ENO1 (phosphopyruvate hydratase) in Equus caballus

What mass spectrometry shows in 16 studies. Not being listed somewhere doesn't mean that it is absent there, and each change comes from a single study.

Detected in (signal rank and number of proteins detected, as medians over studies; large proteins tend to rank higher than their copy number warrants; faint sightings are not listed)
- myofibroblasts	no. 12 of 3200 (1 study)
- articular cartilage	no. 23 of 3000 (1 study)
- sperm	no. 6 of 190 (2 studies, 5 to 7)
- dental pulp	no. 19 of 880 (1 study)
- yolk sac fluid	no. 17 of 660 (1 study)
- common digital extensor tendon	no. 61 of 3800 (1 study)
- endometrium	no. 45 of 2000 (1 study)
- superficial digital flexor tendon	no. 74 of 4600 (1 study)
- deep digital flexor tendon	no. 70 of 3900 (1 study)
- right atrium	no. 100 of 3900 (2 studies, 65 to 140)
- right ventricle	no. 150 of 4600 (1 study)
- left ventricle	no. 140 of 3600 (2 studies, 96 to 170)
- left atrium	no. 140 of 3100 (3 studies, 62 to 220)
- uterine fluid	no. 47 of 360 (1 study)
- seminal plasma	no. 92 of 550 (1 study)
- synovial fluid	no. 85 of 420 (2 studies, 84 to 86)

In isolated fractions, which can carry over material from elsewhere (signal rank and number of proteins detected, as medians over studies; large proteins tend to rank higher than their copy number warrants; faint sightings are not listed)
- endometrial mesenchymal stem cells, culture medium	no. 8 of 230 (1 study)
- myofibroblasts, culture medium	no. 31 of 610 (1 study)
- superficial digital flexor tendon, fascicles	no. 23 of 230 (1 study)
- co-culture, culture medium	no. 38 of 600 (1 study)
- superficial digital flexor tendon, interfascicular matrix	no. 43 of 370 (1 study)
- synovial fluid, depleted of abundant proteins	no. 49 of 280 (1 study)
- blood plasma, depleted of abundant proteins	no. 270 of 930 (1 study)